At2g23940 – Transmembrane protein in Arabidopsis thaliana

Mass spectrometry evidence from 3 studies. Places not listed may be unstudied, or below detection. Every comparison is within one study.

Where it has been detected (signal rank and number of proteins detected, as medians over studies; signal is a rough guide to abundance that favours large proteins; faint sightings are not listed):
mature pollen: rank 1700 of 3700 (1 study)
seed: rank 5100 of 7800 (1 study)

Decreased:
Arabidopsis thaliana plants; nitrogen starvation vs control with nitrogen, in atg5 knockout: quantified only in atg5 control (n=4)
Arabidopsis thaliana plants; nitrogen starvation vs control with nitrogen, in atg7 knockout: quantified only in atg7 control (n=4)
Arabidopsis thaliana plants; nitrogen starvation vs control with nitrogen, in atg8 nine-gene mutant: quantified only in atg8 control (n=4)